## Homo sapiens CYP46A1 Cholesterol 24-hydroxylase [Q9Y6A2]

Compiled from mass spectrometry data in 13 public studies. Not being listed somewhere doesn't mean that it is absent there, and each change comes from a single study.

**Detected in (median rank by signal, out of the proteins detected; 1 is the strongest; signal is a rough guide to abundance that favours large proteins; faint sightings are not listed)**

  prefrontal cortex | rank 2400 of 8500 (1 study)
  CA1 region of hippocampus | rank 2200 of 5300 (1 study)
  premotor cortex | rank 2000 of 3700 (1 study)
  white matter | rank 2700 of 6900 (1 study)
  temporal cortex | rank 2400 of 4800 (2 studies, 2200 to 2600)
  hippocampus | rank 2500 of 5000 (2 studies, 2200 to 2700)
  cerebral cortex | rank 2600 of 5500 (2 studies, 2500 to 2700)
  entorhinal cortex | rank 2700 of 4800 (1 study)
  dentate gyrus | rank 2800 of 4900 (1 study)
  perirhinal cortex | rank 2800 of 4900 (1 study)
  substantia nigra | rank 3400 of 5200 (1 study)
  Flp-In T-REx 293 cells | rank 5000 of 8300 (1 study)

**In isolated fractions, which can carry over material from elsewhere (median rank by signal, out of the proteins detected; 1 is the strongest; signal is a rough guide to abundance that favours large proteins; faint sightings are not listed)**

  angular gyrus, sarkosyl-insoluble fraction | rank 1100 of 7500 (1 study)

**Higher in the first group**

  day 14 of neuronal induction vs undifferentiated iPSCs, in human iPSC-derived cells carrying doxycycline-inducible NGN2, cultured feeder-free: quantified only in Day 14 neurons (n=3)